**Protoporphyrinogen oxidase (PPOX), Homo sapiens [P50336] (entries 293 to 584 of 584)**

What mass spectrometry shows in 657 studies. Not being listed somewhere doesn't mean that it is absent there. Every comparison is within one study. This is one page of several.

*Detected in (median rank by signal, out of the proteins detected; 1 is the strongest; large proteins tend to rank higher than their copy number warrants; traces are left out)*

exocrine pancreas parenchyma [#3200 of 5900 (1 study)]
RH36 cells [#2800 of 4300 (1 study)]
induced pluripotent stem cells [#3700 of 7500 (14 studies, middle half 2400 to 4300)]
Huh7 cells [#3700 of 7500 (8 studies, middle half 3100 to 4200)]
MCF-7 cells [#3800 of 7800 (11 studies, middle half 3300 to 4500)]
U-937 cells [#3000 of 5100 (2 studies, 2400 to 3600)]
granulosa cells [#3100 of 5200 (2 studies)]
bone marrow mesenchymal stromal cells [#3300 of 5800 (1 study)]
pericytes [#3400 of 6500 (1 study)]
KMS-34 cells [#2900 of 4700 (1 study)]
HL-60 cells [#3200 of 5500 (2 studies, 2600 to 3800)]
astrocytes (Homo sapiens with Severe acute respiratory syndrome coronavirus 2) [#3200 of 5600 (1 study)]
Ramos cells [#3500 of 6700 (2 studies, 3200 to 3900)]
Calu-3 cells [#3700 of 7400 (2 studies, 3500 to 3900)]
THP-1 macrophages (Homo sapiens with Vaccinia virus) [#3700 of 7200 (1 study)]
KYSE-270 cells [#3900 of 8300 (1 study)]
A375 cells [#3400 of 6200 (9 studies, middle half 2700 to 3500)]
BT-474 cells [#3300 of 5800 (4 studies, 2800 to 3900)]
ES-2 cells [#3000 of 4800 (1 study)]
LS180 cells [#4500 of 11000 (1 study)]
skeletal muscle [#3100 of 5100 (1 study)]
SKM-1 cells [#3400 of 6000 (1 study)]
THP-1 macrophages [#3200 of 5600 (3 studies, 2500 to 3900)]
colorectal tumor [#4300 of 10000 (1 study)]
mammary xenograft tumor (Homo sapiens with Mus musculus) [#3900 of 8100 (1 study)]
MIA PaCa-2 cells [#3500 of 6500 (6 studies, 1800 to 4300)]
OCI-AML3 cells [#3400 of 6000 (1 study)]
subcutaneous adipose tissue [#3000 of 4800 (2 studies, 2700 to 3300)]
iPSC-derived cortical neurons [#3200 of 5500 (2 studies, 2100 to 4400)]
MV4-11 cells [#3700 of 7000 (4 studies, 1100 to 4300)]
esophagus [#3400 of 6000 (1 study)]
GAMG cells [#3600 of 7000 (2 studies, 2600 to 4700)]
HCC1937 cells [#2800 of 4100 (1 study)]
MDA-MB-415 cells [#2800 of 4000 (1 study)]
differentiated neural progenitor cells [#3400 of 5900 (1 study)]
VCaP cells [#3700 of 7100 (1 study)]
DKFZ-BT40 cells [#3300 of 5600 (1 study)]
coronary artery endothelial cells [#3000 of 4800 (2 studies, 3000 to 3100)]
SCC13 cells [#2900 of 4400 (1 study)]
Calu-3 cells (Homo sapiens with Severe acute respiratory syndrome coronavirus 2) [#3800 of 7500 (2 studies, 3500 to 4100)]
peripheral blood AML blasts [#3300 of 5500 (1 study)]
embryoid bodies [#3800 of 7200 (1 study)]
A431 cells [#4000 of 8000 (2 studies, 3800 to 4100)]
HAP1 cells [#3700 of 7100 (9 studies, middle half 3300 to 4100)]
AC16 cells [#3600 of 6500 (2 studies, 3100 to 4100)]
urinary bladder [#3000 of 4600 (1 study)]
U251 cells [#3700 of 6600 (2 studies, 3500 to 3800)]
Merkel cell carcinoma xenograft tumor (Homo sapiens with Mus musculus) [#4700 of 11000 (1 study)]
A549 cells (Homo sapiens with Human adenovirus C serotype 5) [#3400 of 5600 (1 study)]
U2OS cells [#4000 of 7700 (6 studies, 2600 to 4800)]
iPSC-derived retinal pigment epithelium [#4000 of 7600 (1 study)]
brain microvascular endothelial cells [#3300 of 5300 (3 studies, 3100 to 4400)]
astrocytes (Homo sapiens with Human immunodeficiency virus 1 with Severe acute respiratory syndrome coronavirus 2) [#3400 of 5600 (1 study)]
pericytes (Homo sapiens with Severe acute respiratory syndrome coronavirus 2) [#3700 of 6500 (1 study)]
HUVEC [#4200 of 8500 (3 studies, 3000 to 4600)]
RS4;11 cells [#3500 of 5800 (1 study)]
brain endothelial cells [#4200 of 8500 (1 study)]
NALM-6 cells [#4100 of 8100 (1 study)]
OECM-1 cells [#3800 of 6700 (1 study)]
IGROV1 cells [#3300 of 5200 (1 study)]
HT-29 cells [#4200 of 8300 (4 studies, 1800 to 5100)]
TEX cells [#3800 of 6800 (1 study)]
HT-1080 cells [#4300 of 8500 (2 studies, 4000 to 4500)]
OCI-AML5 cells [#3600 of 5900 (1 study)]
breast [#3800 of 6600 (2 studies, 3100 to 4400)]
bone marrow mesenchymal stem cells [#3900 of 7100 (1 study)]
HCCLM3 cells [#3600 of 5800 (1 study)]
1BR3-hTERT cells [#4000 of 7400 (1 study)]
SUM159PT cells [#3500 of 5500 (1 study)]
A2780 cells [#4000 of 7300 (3 studies, 3000 to 4100)]
ovarian clear cell carcinoma cells [#3700 of 6100 (1 study)]
aortic endothelial cells [#4400 of 8600 (1 study)]
liver metastasis [#3900 of 7000 (1 study)]
T-ALL cells [#4100 of 7500 (1 study)]
MOLT-4 cells [#3500 of 5600 (2 studies, 3300 to 3700)]
A375R cells [#3600 of 5600 (1 study)]
pericytes (Homo sapiens with Human immunodeficiency virus 1 with Severe acute respiratory syndrome coronavirus 2) [#3800 of 6500 (1 study)]
colon goblet cells [#3900 of 6800 (1 study)]
LNCaP AI cells [#3900 of 6700 (1 study)]
frontal cortex [#3400 of 5100 (2 studies, 2000 to 4800)]
LS1034 cells [#4200 of 7900 (1 study)]
LS174T cells [#3700 of 6000 (1 study)]
anterior lens capsule [#3500 of 5500 (1 study)]
A549-hACE2 cells [#3900 of 6700 (1 study)]
Caco-2 cells (Homo sapiens with Severe acute respiratory syndrome coronavirus 2) [#4100 of 7400 (1 study)]
PANC-1 cells [#4400 of 8200 (2 studies, 4300 to 4400)]
Ewing sarcoma xenograft tumors (Homo sapiens with Mus musculus) [#3600 of 5600 (1 study)]
HMy2.C1R cells [#4200 of 7700 (1 study)]
OE33 cells [#3600 of 5500 (1 study)]
SCaBER cells [#3600 of 5400 (1 study)]
HCT116 cells [#4100 of 7100 (10 studies, middle half 3700 to 4400)]
perirhinal cortex [#3400 of 4900 (1 study)]
SNU-423 cells [#3900 of 6600 (1 study)]
HEK293T cells (Homo sapiens with Severe acute respiratory syndrome coronavirus 2) [#3500 of 5200 (1 study)]
A549-hACE2 cells (Homo sapiens with Severe acute respiratory syndrome coronavirus 2) [#4000 of 6700 (1 study)]
VL-17A cells [#3800 of 6100 (1 study)]
pancreatic tumor [#4500 of 8200 (2 studies, 3600 to 5300)]
peripheral blood mononuclear cells [#3800 of 5900 (3 studies, 2500 to 4200)]
SK-BR-3 cells [#3700 of 5600 (1 study)]
CD4+CCR6+ T cells [#3500 of 5000 (1 study)]
HUVEC-CS cells [#3800 of 5900 (1 study)]
foreskin fibroblasts [#4200 of 7200 (1 study)]
hTERT RPE-1 cells [#4200 of 7100 (1 study)]
RC-K8 cells [#4400 of 7800 (1 study)]
mesenchymal stem cells [#4200 of 7200 (2 studies, 3500 to 5000)]
SW1990 cells [#4200 of 7000 (1 study)]
cancer-associated fibroblasts [#4100 of 6700 (2 studies, 3900 to 4200)]
DLD-1 cells [#4700 of 8900 (3 studies, 3800 to 5200)]
iPSC-derived astrocytes (Homo sapiens with JC polyomavirus) [#4400 of 7600 (1 study)]
LM3 cells [#3600 of 5300 (1 study)]
transplanted colon organoids [#4100 of 6700 (1 study)]
RD cells [#4400 of 7700 (2 studies, 3400 to 5400)]
umbilical vein endothelial cells [#3800 of 5900 (3 studies, 3400 to 4000)]
PL-21 cells [#3800 of 5700 (1 study)]
MEL202 R625G-DEG cells [#4500 of 7900 (1 study)]
SK-MEL-2 cells [#4100 of 6600 (1 study)]
pancreatic cancer cells [#4000 of 6300 (3 studies, 2000 to 4200)]
MD55A3 cells [#4500 of 7700 (1 study)]
SW620 cells [#4200 of 6800 (3 studies, 2700 to 4300)]
EBC-1 cells [#4300 of 7100 (1 study)]
WM239A cells [#4300 of 7100 (1 study)]
monocyte-derived macrophages [#4100 of 6200 (2 studies, 4000 to 4200)]
trophectoderm-like cells [#4800 of 8600 (1 study)]
ME-1 cells [#3900 of 5800 (1 study)]
OCI-Ly1 cells [#4600 of 7900 (1 study)]
colon organoids [#4500 of 7500 (1 study)]
Jurkat cells [#4500 of 7500 (4 studies, 2900 to 6100)]
UT-7 cells [#4000 of 5900 (1 study)]
EOL-1 cells [#4000 of 5900 (1 study)]
SW1463 cells [#4900 of 8600 (1 study)]
dermal fibroblasts [#4000 of 5800 (3 studies, 2500 to 5900)]
iPSC-derived midbrain progenitor cells [#4400 of 6700 (1 study)]
synovial membrane [#4500 of 7000 (1 study)]
MelJuSo cells [#4400 of 6700 (1 study)]
HFFF2 cells (Homo sapiens with Human betaherpesvirus 5) [#4600 of 6800 (1 study)]
H441 cells [#4900 of 7700 (2 studies, 4500 to 5300)]
lentoid bodies [#5200 of 8700 (1 study)]
glioma stem cells [#5200 of 8500 (2 studies, 4800 to 5600)]
HFFF2 cells [#4600 of 6700 (1 study)]
BT-549 cells [#4800 of 7000 (1 study)]
skin fibroblasts [#4900 of 7300 (2 studies, 3800 to 6000)]
cholangiocytes [#5000 of 7500 (1 study)]
gastric cancer cell lines [#5000 of 7500 (1 study)]
SNU-C5 cells (Homo sapiens with Escherichia coli) [#6300 of 9100 (1 study)]

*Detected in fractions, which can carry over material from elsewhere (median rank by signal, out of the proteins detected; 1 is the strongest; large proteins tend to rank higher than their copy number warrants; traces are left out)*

K562 cells, mitochondria [#200 of 3100 (1 study)]
SH-SY5Y cells, mitochondria [#350 of 3000 (1 study)]
cerebral cortex, sarkosyl-insoluble fraction [#440 of 1800 (1 study)]
K562 cells, mitochondria soluble fraction [#590 of 2200 (1 study)]
myeloma plasma cells, cell surface [#580 of 2000 (1 study)]
U2OS cells, mitochondria [#630 of 2100 (1 study)]
angular gyrus, sarkosyl-insoluble fraction [#1300 of 7500 (1 study)]
K562 cells, NP-40-soluble fraction [#1200 of 5400 (1 study)]
HEK293 cells, mitochondria [#1300 of 6900 (3 studies, 990 to 1900)]
U2OS cells, mitochondrial membranes [#1100 of 3600 (1 study)]
foreskin fibroblasts, cytoplasm [#1700 of 5900 (1 study)]

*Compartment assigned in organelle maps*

mitochondrion [U2OS cells, NCI-H2009 cells, Flp-In 293 cells, MRC-5 cells, fibroblasts, HEK293 cells, THP-1 cells, iNeurons, A549 cells]

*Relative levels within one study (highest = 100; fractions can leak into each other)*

T47D cells 100, HCC1419 cells 78, SUM149PT cells 63, BT-20 cells 59, down to MCF7 cells 47
hepatocytes 100, Kupffer cells 22, liver sinusoidal endothelial cells 19, hepatic stellate cells 17
HEL92.1.7 cells 100, SET-2 cells 75, SKM-1 cells 47, OCI-AML3 cells 45, down to THP-1 cells 8
A375 cells 100, G-361 cells 74, SH-4 cells 63, RPMI-7951 cells 51, down to SK-MEL-3 cells 39
MN-60 cells 100, TALL-104 cells 89, COG-LL-355h cells 88, ALL-PO cells 86, down to A3 cells 34
TT cells 100, SU.86.86 cells 48, COR-L24 cells 42, KYSE-270 cells 31
SK-N-AS cells 100, HEK293T cells 49, CAL-33 cells 46, Jurkat cells 20
HuH-1 cells 100, HepG2 cells 82, PLC/PRF/5 cells 66, SNU-387 cells 65, down to HuH-6 cells 18
NCI-H2030 cells 100, K562 cells 96, LPS141 cells 42, SK-MEL-147 cells 36, down to Jurkat cells 13
HuH-1 cells 100, HepG2 cells 81, PLC/PRF/5 cells 66, SNU-387 cells 65, down to Huh-6 cells 18
GIN31 cells 100, GIN8 cells 65, astrocytes 55, GIN28 cells 48
bone marrow reticulocytes 100
fractions of neural stem cells: cytosol 100, whole 87, nucleus 35
K562 cells 100, MOLM-16 cells 24, NOMO-1 cells 11
fractions of MDA-MB-231 cells: motile vesicles 100, blebbisomes 43, large extracellular vesicles 25, small extracellular vesicles 7

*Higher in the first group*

22Rv1 prostate cancer cells vs benign RWPE-1 cells, both in MEM [human 22Rv1 prostate cancer cells vs human RWPE-1 benign prostate epithelial cells]: 1.8× (n=3)
dBET6-resistant vs parental [human A1847 ovarian cancer cells]: 4.8× (n=4)
thalidomide-degrader-resistant vs parental [human A1847 ovarian cancer cells]: 5.7× (n=4)
osteogenic induction for 14 days vs growth medium (day 0), mock control cells [human ASC/TERT1 adipose-derived mesenchymal stem cells carrying an empty vector]: 6.7× (n=3)
osteogenic induction for 14 days vs growth medium (day 0), control shRNA cells [human ASC/TERT1 adipose-derived mesenchymal stem cells carrying a control shRNA vector]: 2.8× (n=3)
cortical organoids (BrainPhys medium) vs undifferentiated iPSCs [10-week cortical organoids differentiated from human induced pluripotent stem cells vs human induced pluripotent stem cells (UCLiOO017-A-1 line)]: 1.9× (n=3)
Torin vs DMSO [cultured human cells (FamC set)]: 1.3× (n=4)
30 days of differentiation vs undifferentiated stem cells [human neocortex-derived neuroepithelial stem cell cultures]: 6.5× (n=3)
60 days of differentiation vs undifferentiated stem cells [human neocortex-derived neuroepithelial stem cell cultures]: 11× (n=3)
90 days of differentiation vs undifferentiated stem cells [human neocortex-derived neuroepithelial stem cell cultures]: 9.4× (n=3)
120 days of differentiation vs undifferentiated stem cells [human neocortex-derived neuroepithelial stem cell cultures]: 6.4× (n=2)
rosiglitazone vs solvent control [adipocytes differentiated in culture from stromal vascular fraction cells of human subcutaneous adipose tissue]: 1.8× (n=7)
polychromatophilic stage vs late basophilic stage [FACS-sorted erythroid cells from in vitro differentiation of human CD34+ hematopoietic stem and progenitor cells]: 1.6× (n=4)
orthochromatic stage vs polychromatophilic stage [FACS-sorted erythroid cells from in vitro differentiation of human CD34+ hematopoietic stem and progenitor cells]: 1.7× (n=4)
DMAC1 knockout vs wild type [human HEK293T cells]: 1.5× (n=3)
HCMV infection (72 h) vs mock, in wild-type cells [human HFF-1 foreskin fibroblasts]: 1.6× (n=4)
Torin2 (24 h) vs DMSO [human HMC3 microglial cells]: 2.1× (n=3)
PSTK knockout vs wild type, both treated with BSO [human HT-1080 cells]: 1.6× (n=5)
PHD2 and GSTP1 double knockout vs control [human HT29 colorectal cancer cells]: 1.7× (n=3)
day 7 vs day 0 of differentiation [human imBMEP-A immortalized bone marrow erythroid progenitor cells]: 2.6× (n=8)
Ngn2-induced neurons (18 days) vs hiPSCs [human hiPSC-derived Ngn2-induced neurons vs human hiPSCs]: 5× (n=2)
day 4 vs day 0 of neuronal differentiation [H9 human embryonic stem cells differentiating into induced neurons by NGN2 induction]: 1.3× (n=2)
day 6 vs day 0 of neuronal differentiation [H9 human embryonic stem cells differentiating into induced neurons by NGN2 induction]: 1.4× (n=2)
day 8 vs day 0 of neuronal differentiation [H9 human embryonic stem cells differentiating into induced neurons by NGN2 induction]: 1.5× (n=2)
day 10 vs day 0 of neuronal differentiation [H9 human embryonic stem cells differentiating into induced neurons by NGN2 induction]: 1.6× (n=2)
day 12 vs day 0 of neuronal differentiation [H9 human embryonic stem cells differentiating into induced neurons by NGN2 induction]: 1.4× (n=2)
9 days of differentiation vs undifferentiated iPSCs [human iPSC-derived NGN2-induced glial-free excitatory neurons (igNeurons) differentiated from iPSCs]: 2.1× (n=3)
day 40 neurons vs undifferentiated iPSCs [human iPSC-derived NGN2-induced glial-free excitatory neurons (igNeurons) differentiated from iPSCs]: 3.6× (n=3)
day 7 of neuronal induction vs undifferentiated iPSCs [human iPSC-derived cells carrying doxycycline-inducible NGN2, cultured feeder-free]: 1.9× (n=3)
day 14 of neuronal induction vs undifferentiated iPSCs [human iPSC-derived cells carrying doxycycline-inducible NGN2, cultured feeder-free]: 2.5× (n=3)
iPSC 201B7 vs parental dermal fibroblasts [human induced pluripotent stem cells 201B7 vs human dermal fibroblasts HDF1388 in culture]: 1.6× (n=3)
day 60 vs day 5 of maturation, wild type [human iPSC-derived cardiomyocytes]: 3.2× (n=3)
day 60 vs day 5 of maturation, cTnC D65A mutant [human iPSC-derived cardiomyocytes]: 2.7× (n=3)
day 7 of neuronal differentiation vs undifferentiated iPSCs [human KOLF2.1J iPSCs differentiated into neurons in culture]: 2.8× (n=5)
day 10 of neuronal differentiation vs undifferentiated iPSCs [human KOLF2.1J iPSCs differentiated into neurons in culture]: 2.9× (n=5)
day 14 of neuronal differentiation vs undifferentiated iPSCs [human KOLF2.1J iPSCs differentiated into neurons in culture]: 3.3× (n=5)
day 21 of neuronal differentiation vs undifferentiated iPSCs [human KOLF2.1J iPSCs differentiated into neurons in culture]: 3.7× (n=5)
day 28 of neuronal differentiation vs undifferentiated iPSCs [human KOLF2.1J iPSCs differentiated into neurons in culture]: 3.7× (n=5)
day 13 of differentiation vs day 0 iPSCs [human Ff-I01 iPSCs differentiated into hepatocyte-like cells in 2D culture]: 1.7× (n=3)
day 17 of differentiation vs day 0 iPSCs [human Ff-I01 iPSCs differentiated into hepatocyte-like cells in 2D culture]: 3.2× (n=2)
day 21 of differentiation vs day 0 iPSCs [human Ff-I01 iPSCs differentiated into hepatocyte-like cells in 2D culture]: 2× (n=3)
pitavastatin (24 h) vs DMSO, in BRAF-inhibitor resistant cells [human K029A melanoma cells]: 1.3× (n=3)
PMA vs untreated, in SNORD91A-inactivated cells [human K562 cells with SNORD91A gene inactivated]: 1.9× (n=4)
imatinib vs untreated in K562 [human K562 chronic myeloid leukemia cells and their imatinib-resistant derivative ImR]: 1.4× (n=4)
LIN28A shRNA knockdown vs scrambled shRNA [human imatinib-resistant ImR K562 cells transduced with shRNA]: 1.5× (n=3)
hepatocellular carcinoma tumor vs adjacent non-tumor tissue [liver tissue from patients with hepatocellular carcinoma]: 1.9× (n=124)
hepatocellular carcinoma tumor vs adjacent non-tumorous liver [immune cell-depleted cell pellets (tumor, hepatocyte and stromal cells) from liver tissue of patients with hepatocellular carcinoma]: 1.7× (n=29)
apalutamide-resistant vs parental [human LNCaP prostate cancer cells grown as 3D organoids in matrix]: quantified only in Apalutamide-resistant 3D (n=4)
LNCaP prostate cancer cells vs benign RWPE-1 cells, both in MEM [human LNCaP prostate cancer cells vs human RWPE-1 benign prostate epithelial cells]: 2.9× (n=3)
day 15 of differentiation vs day 0, wild type [human LUHMES cells differentiated towards neurons in culture]: 2.6× (n=3)
JPH203 vs untreated [human MIA PaCa-2 pancreatic cancer cells]: 1.3× (n=3)
doxycycline-induced CDS2 knockout vs DMSO vehicle [human OMM2.5 uveal melanoma cells expressing Cas9 with a doxycycline-inducible CDS2 sgRNA]: 1.4× (n=3)
day 59 duct-like organoids vs day 13 pancreatic progenitors [pancreatic cells differentiated in vitro from human embryonic stem cell line HUES8]: 1.5× (n=3)
500 nM brequinar (7 days) vs DMSO [human PaTu-8902 pancreatic cancer cells]: 1.4× (n=3)
5 uM brequinar (24 h) vs DMSO [human PaTu-8988T pancreatic cancer cells]: 1.4× (n=3)
PC3 prostate cancer cells vs benign RWPE-1 cells, both in MEM [human PC3 prostate cancer cells vs human RWPE-1 benign prostate epithelial cells]: 2.5× (n=3)
day 8 vs day 0 of neuronal induction, 2D culture [human ReNcell neural stem cells differentiated into neurons]: 1.8× (n=2)
day 18 vs day 0 of neuronal induction, 2D culture [human ReNcell neural stem cells differentiated into neurons]: 2.1× (n=2)
day 3 vs day 0 of neuronal induction, 3D culture [human ReNcell neural stem cells differentiated into neurons]: 1.5× (n=2)
day 8 vs day 0 of neuronal induction, 3D culture [human ReNcell neural stem cells differentiated into neurons]: 1.7× (n=2)
day 18 vs day 0 of neuronal induction, 3D culture [human ReNcell neural stem cells differentiated into neurons]: 1.9× (n=2)
retinoic acid (7 days) vs vehicle [human SH-SY5Y neuroblastoma cells]: 1.6× (n=3)
differentiated vs undifferentiated, wild type [human SH-SY5Y neuroblastoma cells]: 2× (n=3)
FT671 vs DMSO, undifferentiated [human SH-SY5Y neuroblastoma cells]: 1.7× (n=3)
retinoic acid in 10% FBS for 6 days vs undifferentiated [human SH-SY5Y neuroblastoma cells]: 2.1× (n=3)
retinoic acid then retinoic acid plus TPA in 10% FBS for 6 days vs undifferentiated [human SH-SY5Y neuroblastoma cells]: 1.9× (n=3)
retinoic acid then retinoic acid plus TPA in 3% FBS for 6 days vs undifferentiated [human SH-SY5Y neuroblastoma cells]: 1.9× (n=3)
differentiation for 10 days vs undifferentiated, wild type [human SH-SY5Y neuroblastoma cells]: 2.3× (n=3)
MVA infection (12 h) vs mock-infected (12 h) [PMA-differentiated human THP-1 macrophages]: 1.4× (n=2)
MVA infection with cytosine arabinoside (12 h) vs mock-infected (12 h) [PMA-differentiated human THP-1 macrophages]: 1.4× (n=2)
PMA-differentiated M0 macrophages vs undifferentiated THP-1 monocytes [PMA-differentiated human THP-1 macrophages vs human THP-1 cells]: 1.8× (n=3)

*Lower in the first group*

riboflavin-deficient vs 1 µM riboflavin medium, 96 h [human A375 melanoma cells]: 3.5× (n=5)
riboflavin-deficient vs 1 µM riboflavin medium, 144 h [human A375 melanoma cells]: 4.4× (n=5)
CR-1-31-B (10 nM, 36 h) vs DMSO [human A375 melanoma cells]: 2.3× (n=4)
CR-1-31-B (10 nM, 36 h) vs DMSO [BRAF-inhibitor-resistant human A375R melanoma cells selected with PLX4032]: 2× (n=4)
EBV infection (2 days) vs uninfected [primary B cells isolated from human peripheral blood and cultured]: 1.5× (n=3)
EBV infection (4 days) vs uninfected [primary B cells isolated from human peripheral blood and cultured]: 1.7× (n=3)
EBV infection (7 days) vs uninfected [primary B cells isolated from human peripheral blood and cultured]: 1.9× (n=3)
EBV infection (14 days) vs uninfected [primary B cells isolated from human peripheral blood and cultured]: 1.8× (n=3)
c9+FTLD-TDP vs healthy control [brain tissue from human donors]: 2.5× (n=10)
BT-549 triple-negative breast cancer cells vs non-tumorigenic MCF-10A cells [human BT-549 breast cancer cells vs human MCF-10A breast epithelial cells]: 6.3× (n=9)
48 h after BCR stimulation vs before stimulation [primary chronic lymphocytic leukemia B cells from peripheral blood of patients, cultured ex vivo]: 1.6× (n=6)
96 h after BCR stimulation vs before stimulation [primary chronic lymphocytic leukemia B cells from peripheral blood of patients, cultured ex vivo]: 1.6× (n=6)
IFNα2a vs untreated, in USP18 knockout [human HAP1 cells]: quantified only in KO (n=3)
BRG1 knockout after 8 months vs early time point [human HCT116 colorectal cancer cells]: 1.3× (n=2)
elesclomol with CuCl2 vs vehicle (DMSO) [human HT-1080 fibrosarcoma cells]: 1.3× (n=3)
25 µM mitragynine (24 h) vs DMSO vehicle [human HT-29 colorectal adenocarcinoma cells]: 2.1× (n=5)
lesional vs non-lesional skin of psoriasis patients [laser-microdissected inner epidermis (excluding stratum corneum) of human skin biopsies]: 2× (n=8)
lesional psoriasis skin vs healthy control skin [laser-microdissected inner epidermis (excluding stratum corneum) of human skin biopsies]: 2× (n=8)
MYLIP knockdown vs non-targeting control [lysosomes isolated by Lyso-IP from human K562 CRISPRi cells (total lysosomal extract)]: 1.4× (n=3)
long-term estrogen-deprived (LTED) vs parental, both serum-starved and unstimulated [human MCF7 breast cancer cells]: 1.5× (n=3)
tamoxifen-resistant (TAMR) vs parental, both serum-starved and unstimulated [human MCF7 breast cancer cells]: 3.4× (n=3)
tamoxifen-resistant (TAMR) cells with 4-hydroxytamoxifen vs parental cells in normal medium [human MCF7 breast cancer cells]: 1.9× (n=3)
TR-57 (150 nM, 48 h) vs DMSO vehicle [human MDA-MB-231 triple-negative breast cancer cells]: 4.3× (n=11)
MDA-MB-231 triple-negative breast cancer cells vs non-tumorigenic MCF-10A cells [human MDA-MB-231 breast cancer cells vs human MCF-10A breast epithelial cells]: 6.7× (n=9)
IGF1 supplementation vs none, day 3 of differentiation [primary human myotubes differentiated in culture from skeletal muscle myoblasts in serum-free medium]: 2.1× (n=4)
IGF1 supplementation vs none, day 5 of differentiation [primary human myotubes differentiated in culture from skeletal muscle myoblasts in serum-free medium]: 2.2× (n=4)
day 10 vs day 1 of differentiation, without IGF1 [primary human myotubes differentiated in culture from skeletal muscle myoblasts in serum-free medium]: 1.7× (n=4)
day 10 vs day 1 of differentiation, with IGF1 [primary human myotubes differentiated in culture from skeletal muscle myoblasts in serum-free medium]: 1.6× (n=4)
neural progenitor cells vs pluripotent stem cells [neural progenitor cells differentiated from human induced pluripotent stem cells vs human induced pluripotent stem cells]: quantified only in iPSC (n=6)
pancreatoblastoma vs normal [formalin-fixed paraffin-embedded pancreas tissue from people]: 1.7× (n=9)
pancreatic ductal adenocarcinoma vs normal [formalin-fixed paraffin-embedded pancreas tissue from people]: 1.9× (n=9)
JNJ-64619178 plus indisulam (96 h) vs DMSO [human PSN1 pancreatic cancer cells]: 1.8× (n=8)
temozolomide for 21 days vs untreated [human U251 glioblastoma cells under continuous temozolomide treatment]: 1.7× (n=5)

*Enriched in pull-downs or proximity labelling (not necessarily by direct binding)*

NDUFA9 pull-down vs mitochondrial-targeted control, empty vector, DMSO [streptavidin pull-downs of mitochondrial fractions from human cultured cells expressing TurboID (BF) fusions]: 2.2× (n=3)
wild-type envelope pull-down vs control pull-down [anti-FLAG pull-downs from human HaCaT keratinocytes expressing FLAG-tagged dengue virus envelope protein]: quantified only in HaCaT WT E (n=3)
E273T envelope pull-down vs control pull-down [anti-FLAG pull-downs from human HaCaT keratinocytes expressing FLAG-tagged dengue virus envelope protein]: quantified only in HaCaT E273T (n=3)
SH-SZT2 pull-down (starved) vs SH-GFP pull-down [anti-Strep pull-downs from human HEK293 Flp-In T-REx cells inducibly expressing SH-tagged bait]: quantified only in SZT2 starved (n=6)
MTS-APEX2 labelling pull-down vs negative control [streptavidin pull-downs of biotin-labelled proteins from human HEK293 cells expressing mitochondrial matrix-targeted APEX2]: quantified only in MTS-APEX2 (n=3)

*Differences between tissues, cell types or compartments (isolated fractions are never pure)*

membrane/organelle fraction vs cytosol, resting cells [Homo sapiens CD4+ T cells]: 3.3× higher (n=3)
cultured fibroblasts vs cultured keratinocytes [Homo sapiens]: 3.9× lower (n=5)
FOXJ1-positive vs FOXJ1-negative epithelium [laser-microdissected epithelial cells from human fallopian tube lesions and high-grade serous carcinoma]: 2.9× higher (n=25)
foreskin fibroblasts vs HS980 embryonic stem cells [Homo sapiens]: 1.4× higher (n=3)
hepatic stellate cells vs hepatocytes [Homo sapiens]: 4.9× lower (n=3)
HepG2 cells vs PH5CH hepatocytes [Homo sapiens]: 2.8× higher (n=3)
neurites vs somata, wild-type ZNF804A [Homo sapiens iPSC-derived cortical neurons]: 1.6× lower (n=5)
KURAMOCHI vs CAOV3 cells [Homo sapiens]: quantified only in KURAMOCHI (n=6)
liver sinusoidal endothelial cells vs hepatocytes [Homo sapiens]: 5.1× lower (n=3)
MoVes vs small EVs [extracellular vesicles from human MDA-MB-231 breast cancer cells]: 14× higher (n=3)
nucleus vs whole cell input [human neural stem cells]: 2.6× lower (n=4)
nucleus vs cytosol [human neural stem cells]: 2.9× lower (n=4)